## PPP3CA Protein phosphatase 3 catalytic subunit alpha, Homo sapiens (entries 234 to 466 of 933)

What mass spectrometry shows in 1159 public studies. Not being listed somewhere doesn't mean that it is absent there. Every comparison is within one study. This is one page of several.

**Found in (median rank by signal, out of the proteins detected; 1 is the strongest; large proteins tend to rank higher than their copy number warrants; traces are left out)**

• MRC-5 cells (Homo sapiens with Simian adenovirus Y25 with Severe acute respiratory syndrome coronavirus 2): #1400 of 5900 (1 study)
• melanoma: #1600 of 7300 (3 studies, 1200 to 1600)
• esophagus: #1400 of 5800 (3 studies, 1000 to 1800)
• MM6 cells: #1400 of 5900 (1 study)
• telencephalic organoids: #1400 of 5900 (1 study)
• hTERT RPE-1 cells: #1500 of 7100 (3 studies, 940 to 2400)
• blood platelets: #920 of 2600 (4 studies, 460 to 1300)
• TIG-3 cells: #1500 of 6700 (1 study)
• peripheral blood leukocytes: #1200 of 4100 (1 study)
• cultured adipocytes: #1400 of 6000 (1 study)
• HCC1937 cells: #1200 of 4100 (1 study)
• SW480 cells: #1500 of 6700 (8 studies, middle half 1200 to 1900)
• colon: #1200 of 4300 (8 studies, middle half 1200 to 1400)
• iPSC-derived myoblasts: #1400 of 5700 (1 study)
• aortic valve: #1100 of 3800 (1 study)
• pleura: #1400 of 5500 (1 study)
• HEL92.1.7 cells: #1400 of 5800 (1 study)
• HFF-1 cells: #1300 of 4700 (4 studies, 1000 to 2100)
• A549 cells: #1500 of 6500 (24 studies, middle half 1200 to 1900)
• synovial membrane: #1500 of 7000 (1 study)
• 143B cells: #1200 of 4500 (1 study)
• LS180 cells: #1900 of 11000 (1 study)
• double-positive cells: #1400 of 5800 (1 study)
• myoblasts: #960 of 2700 (2 studies, 780 to 1200)
• U1 cells (Homo sapiens with Human immunodeficiency virus 1): #1500 of 6400 (1 study)
• NCI-H1568 cells: #1600 of 7200 (1 study)
• midbrain organoids: #1200 of 4400 (2 studies, 1200 to 1300)
• aortic endothelial cells: #1500 of 6100 (2 studies, 1300 to 1700)
• H460 cells: #1500 of 6500 (1 study)
• SH-SY5Y cells: #1600 of 7300 (14 studies, middle half 1100 to 2000)
• prostate: #960 of 2500 (3 studies, 690 to 1200)
• seminal vesicle: #810 of 1800 (1 study)
• HFFF-TERT fibroblasts: #1600 of 6900 (2 studies, 1500 to 1700)
• PLB-985 cells: #1500 of 5900 (1 study)
• MCF-7 cells: #1300 of 5000 (27 studies, middle half 1000 to 1700)
• ES-2 cells: #1300 of 4800 (1 study)
• MCF7 and T47D cells: #1600 of 7400 (1 study)
• peripheral blood leukemia cells: #1400 of 5600 (3 studies, 1200 to 1500)
• BT-20 cells: #1500 of 6000 (2 studies, 1300 to 1700)
• iPSC-derived macrophages: #1300 of 4500 (4 studies, 1000 to 1400)
• MDA-MB-231 cells: #1300 of 4700 (34 studies, middle half 1100 to 1500)
• vertebra: #1500 of 5700 (1 study)
• pericytes (Homo sapiens with Human immunodeficiency virus 1 with Severe acute respiratory syndrome coronavirus 2): #1600 of 6500 (1 study)
• foreskin fibroblasts: #1100 of 3000 (3 studies, 800 to 1600)
• lung endothelial cells: #1800 of 8500 (1 study)
• hepatic stellate cells: #1600 of 6400 (1 study)
• JeKo-1 cells: #1400 of 5500 (1 study)
• RD cells: #1700 of 7700 (2 studies, 1400 to 2000)
• SEM cells: #1800 of 8100 (1 study)
• pancreatic tumor: #1400 of 5100 (4 studies, 1200 to 1500)
• placenta barrier model: #1600 of 7000 (1 study)
• A431 cells: #1700 of 7900 (3 studies, 1400 to 2700)
• brain endothelial cells: #1800 of 8500 (1 study)
• A673 cells: #1500 of 5900 (2 studies, 870 to 2100)
• liver sinusoidal endothelial cells: #1600 of 6800 (1 study)
• dental pulp: #580 of 870 (1 study)
• MCF10A cells: #1500 of 5600 (9 studies, middle half 1200 to 1700)
• pericytes (Homo sapiens with Severe acute respiratory syndrome coronavirus 2): #1600 of 6500 (1 study)
• kidney endothelial cells: #1800 of 8500 (1 study)
• CD8+ T cells: #980 of 2500 (2 studies, 760 to 1200)
• H1299 cells: #1700 of 7300 (3 studies, 1500 to 1900)
• anterior lens capsule: #1400 of 5500 (1 study)
• glioblastoma cells: #1400 of 4800 (6 studies, 740 to 4500)
• OCI-AML2 cells: #1400 of 5200 (2 studies, 1200 to 1700)
• Kasumi-1 cells: #1300 of 4500 (3 studies, 860 to 2100)
• MRC-5 cells: #1400 of 4700 (2 studies, 1200 to 1500)
• kidney: #1600 of 6400 (1 study)
• SIG-M5 cells: #1500 of 5800 (1 study)
• breast: #1500 of 5900 (3 studies, 1300 to 2200)
• skull: #1300 of 4200 (2 studies, 1200 to 1400)
• intestinal organoid monolayers (Homo sapiens with microbial community): #1600 of 6300 (1 study)
• 1321N1 cells: #2100 of 11000 (1 study)
• SUM159PT cells: #1500 of 5600 (5 studies, 1400 to 3100)
• iPSC-derived cardiac cells: #1700 of 6800 (1 study)
• pelvis: #1500 of 5400 (1 study)
• pancreatic tumor epithelium: #1100 of 3200 (1 study)
• HFFF-TERT fibroblasts (Homo sapiens with Vaccinia virus): #1700 of 6900 (2 studies, 1500 to 1900)
• myoblasts (Homo sapiens with Zika virus): #1200 of 3300 (1 study)
• breast tumor: #1300 of 4400 (6 studies, 1000 to 2100)
• stem cell-derived cerebral organoids: #1500 of 5600 (1 study)
• AGS cells: #1500 of 5300 (3 studies, 710 to 1500)
• sputum: #1000 of 2600 (1 study)
• dermal fibroblasts: #1500 of 5300 (10 studies, middle half 1100 to 1600)
• EGI-1 cells: #1600 of 5800 (1 study)
• prostate cancer organoids: #1700 of 7100 (1 study)
• urothelial cells: #1800 of 7500 (1 study)
• SCC61 cells: #1200 of 3300 (1 study)
• NB1 cells: #1900 of 8300 (2 studies)
• AsPC-1 cells: #1500 of 5300 (2 studies, 1300 to 1800)
• ovary: #1200 of 3600 (2 studies, 780 to 1700)
• SNU-387 cells: #1700 of 6300 (2 studies, 1500 to 1900)
• monocytes: #1100 of 3000 (3 studies, 720 to 1400)
• trophectoderm stem cells: #1200 of 3000 (1 study)
• JSQ-3 cells: #1200 of 3300 (1 study)
• THP-1 cells (Homo sapiens with Semliki Forest virus): #1500 of 4900 (1 study)
• Calu-3 cells (Homo sapiens with Severe acute respiratory syndrome coronavirus 2): #1800 of 7400 (4 studies, 1700 to 2000)
• bone marrow mesenchymal progenitor cells: #1200 of 3500 (1 study)
• A549 cells (Homo sapiens with Influenza A virus): #1800 of 7100 (4 studies, 1400 to 3100)
• low-density neutrophils: #1200 of 3200 (1 study)
• SK-N-SH cells (Homo sapiens with West Nile virus): #1200 of 3200 (1 study)
• SW1463 cells: #2000 of 8600 (1 study)
• NCI-H660 cells: #2100 of 9500 (1 study)
• iPSC-derived astrocytes (Homo sapiens with JC polyomavirus): #1900 of 7600 (1 study)
• MUTZ-3 cells: #1400 of 4200 (1 study)
• LOUCY cells: #1300 of 3600 (1 study)
• bone marrow stromal stem cells: #1300 of 3700 (1 study)
• SK-MEL-28 cells: #2200 of 11000 (1 study)
• LP-1 cells: #1900 of 8100 (1 study)
• dermal lymphatic endothelial cells: #1500 of 4600 (1 study)
• meibomian gland carcinoma cells: #1300 of 3800 (1 study)
• cultured cancer cells: #2000 of 8300 (1 study)
• neuroblastoma cells: #860 of 1600 (3 studies, 330 to 1000)
• iPSC-derived dopaminergic neurons: #2000 of 8800 (1 study)
• SK-MEL-2 cells: #1800 of 6600 (1 study)
• RS4;11 cells: #1700 of 5800 (1 study)
• A549 cells (Homo sapiens with Human adenovirus C serotype 5): #1600 of 5600 (1 study)
• DAOY cells: #1800 of 7000 (1 study)
• tear fluid: #1100 of 2700 (6 studies, 890 to 1400)
• EA.hy926 cells: #1900 of 7900 (2 studies, 1600 to 2200)
• urothelial cells (Homo sapiens with BK polyomavirus): #1900 of 7500 (1 study)
• BxPC-3 cells: #1300 of 3400 (2 studies, 1200 to 1300)
• skull bone marrow: #1400 of 4300 (1 study)
• urothelial tumor cells: #1300 of 3700 (1 study)
• NCI-H838 cells: #1200 of 3100 (1 study)
• LS174T cells: #1500 of 4700 (2 studies, 1400 to 1700)
• ovarian tumor: #1900 of 7300 (3 studies, 1500 to 2100)
• pancreatic duct-like organoids: #1600 of 5200 (2 studies, 1400 to 1800)
• SK-N-SH cells (Homo sapiens with Japanese encephalitis virus): #1200 of 3200 (1 study)
• thyroid gland: #1400 of 4100 (2 studies, 1400 to 1500)
• induced pluripotent stem cells: #1900 of 7500 (16 studies, middle half 1500 to 2500)
• RPE1 cells: #1400 of 3800 (4 studies, 1300 to 1600)
• NCI-H292 cells: #990 of 2000 (1 study)
• colon submucosa/wall: #1200 of 3000 (1 study)
• KG-1 cells: #1700 of 6000 (1 study)
• peripheral blood AML blasts: #1700 of 5500 (1 study)
• WaGa cells (Homo sapiens with Merkel cell polyomavirus): #1400 of 4200 (1 study)
• HEK293A cells: #1500 of 4400 (1 study)
• lung: #1600 of 5300 (6 studies, 1200 to 6100)
• OVSAHO cells: #1600 of 5000 (1 study)
• coronary artery endothelial cells: #1400 of 3900 (4 studies, 1100 to 2000)
• HEK293 cells: #1800 of 6500 (36 studies, middle half 1500 to 2500)
• A549 cells (Homo sapiens with Influenza B virus): #1600 of 5300 (1 study)
• A549-ACE2 cells (Homo sapiens with Severe acute respiratory syndrome coronavirus 2): #1700 of 5700 (3 studies, 1700 to 2500)
• CD3+ T cells: #1300 of 3100 (1 study)
• fibroblastic foci: #1200 of 2700 (1 study)
• HFF-1 cells (Homo sapiens with Human betaherpesvirus 5): #1600 of 5100 (1 study)
• iPSC-derived cardioids: #1500 of 4600 (1 study)
• SK-N-SH cells: #1300 of 3300 (1 study)
• iPSC-derived cardiomyocytes: #1600 of 4700 (6 studies, 810 to 2300)
• HUVEC: #1800 of 6300 (6 studies, 1200 to 2200)
• monocyte-derived macrophages: #1700 of 5700 (6 studies, 260 to 2400)
• Flp-In 293 cells: #2000 of 7700 (1 study)
• A431/CCKBR cells: #1400 of 3500 (1 study)
• testis: #1700 of 5700 (1 study)
• internal thoracic artery endothelial cells: #1300 of 3000 (1 study)
• gastric cancer cell lines: #2000 of 7500 (1 study)
• microglia: #2000 of 7200 (1 study)
• endothelial cells: #1500 of 4300 (1 study)
• HaCaT cells: #1800 of 5800 (5 studies, 970 to 2400)
• BT-549 cells: #1800 of 5900 (4 studies, 1500 to 2700)
• OVCAR-8 cells: #1800 of 6300 (2 studies, 1600 to 2100)
• nasal epithelium ALI culture (Homo sapiens with Severe acute respiratory syndrome coronavirus 2): #1500 of 4300 (1 study)
• brain microvascular endothelial cells: #1600 of 4900 (5 studies, 1100 to 1700)
• pancreatic stellate cells: #1500 of 4200 (1 study)
• HEL cells: #1700 of 5500 (1 study)
• epithelium overlying fibroblastic foci: #1200 of 2500 (1 study)
• rectal cancer: #1500 of 4000 (1 study)
• SW620 cells: #1900 of 6700 (4 studies, 1600 to 2300)
• pancreatic stroma: #1000 of 2000 (1 study)
• bone marrow leukemic blasts: #1100 of 2200 (1 study)
• tonsil: #1700 of 5000 (1 study)
• embryonic stem cells: #2000 of 7200 (5 studies, 1400 to 3200)
• honeycomb cyst airway: #1400 of 3500 (1 study)
• SK-MEL-147 cells: #2100 of 8000 (1 study)
• SeAx cells: #1400 of 3500 (1 study)
• HPNE cells: #1700 of 4900 (1 study)
• epithelial cells: #1300 of 2900 (1 study)
• cultured breast cell line: #2000 of 6900 (1 study)
• head and neck squamous cell carcinoma tumor: #2300 of 9200 (1 study)
• HAP1 cells: #2000 of 7100 (8 studies, middle half 1400 to 2800)
• SK-N-BE(2) cells (Homo sapiens with Human alphaherpesvirus 3): #1800 of 5600 (1 study)
• nasal epithelium ALI culture: #1600 of 4300 (1 study)
• skeletal muscle fibers: #1100 of 2300 (4 studies, 780 to 1800)
• HFF-1 cells (Homo sapiens with Monkeypox virus): #1300 of 3000 (1 study)
• KARPAS-45 cells: #1400 of 3400 (1 study)
• Hs 578T cells: #1800 of 5600 (2 studies, 1600 to 2000)
• LM3 cells: #1700 of 5300 (1 study)
• Tig120 fibroblasts: #1400 of 3500 (1 study)
• A375 cells: #1900 of 6000 (13 studies, middle half 1300 to 2400)
• low-grade serous ovarian carcinoma cell lines: #1800 of 5500 (1 study)
• ocular surface: #960 of 1600 (1 study)
• enteroids: #1900 of 6300 (1 study)
• TT cells: #2200 of 8100 (1 study)
• iPSC-derived endothelial cells: #2000 of 6700 (1 study)
• H4 cells: #1700 of 5100 (1 study)
• CD8+ T cell clones: #1300 of 2800 (1 study)
• aortic smooth muscle cells: #1800 of 5300 (1 study)
• oral squamous cell carcinoma: #1600 of 4600 (1 study)
• EBC-1 cells: #1700 of 5000 (2 studies, 1600 to 1800)
• AML blasts: #1900 of 5800 (2 studies, 1700 to 2000)
• anus: #1200 of 2600 (1 study)
• U251 cells: #1800 of 5700 (2 studies, 1400 to 2300)
• AMO-1 cells: #1800 of 5300 (1 study)
• SKOV3-IP1 cells: #1900 of 6300 (1 study)
• pancreas: #1700 of 4500 (5 studies, 1200 to 2600)
• bone marrow: #1500 of 3800 (2 studies, 1200 to 1800)
• hTERT-BJ-5ta fibroblasts: #1200 of 2300 (1 study)
• iPSC-derived retinal pigment epithelium: #2100 of 7600 (1 study)
• KM12 cells: #1800 of 5500 (2 studies, 1500 to 2200)
• thrombus: #1000 of 1800 (2 studies, 730 to 1300)
• SUP-T1 cells: #1300 of 2700 (2 studies, 1100 to 1400)
• CD4+ CAR-T cells: #1800 of 5100 (1 study)
• A549-ACE2 cells: #1900 of 5700 (3 studies, 1800 to 2200)
• MM.1S cells: #1800 of 5400 (7 studies, 1200 to 2600)
• granulosa cells: #1700 of 4600 (3 studies, 810 to 2000)
• MKL-1 cells (Homo sapiens with Merkel cell polyomavirus): #1600 of 3900 (1 study)
• U-87 MG cells: #1800 of 5200 (4 studies, 1200 to 2500)
• leukemic stem/progenitor cells: #2200 of 7800 (1 study)
• Calu-3 cells: #2100 of 7400 (2 studies, 1800 to 2500)
• T-ALL cells: #2200 of 7500 (1 study)
• Ewing sarcoma xenograft tumors (Homo sapiens with Mus musculus): #1900 of 5600 (1 study)
• adipose-derived stem cells: #1400 of 3100 (1 study)
• AML cells: #1900 of 5800 (4 studies, 780 to 2600)
• podocytes: #1400 of 2900 (1 study)
• dermal microvascular endothelial cells: #2100 of 6700 (2 studies, 1400 to 2800)
• T-REx-293 cells: #2100 of 7100 (2 studies, 1900 to 2400)
• left ventricle myocardium: #1300 of 2700 (2 studies, 970 to 1700)
• HaCaT cells (Homo sapiens with Human alphaherpesvirus 1): #1900 of 5800 (1 study)
• PeTa cells: #1500 of 3700 (1 study)
• frontal lobe: #1400 of 3000 (1 study)
• HPAC cells: #2000 of 6100 (1 study)
• 2-cell embryo: #2000 of 6100 (1 study)
• MDA-MB-468 cells: #1900 of 5600 (5 studies, 1300 to 2900)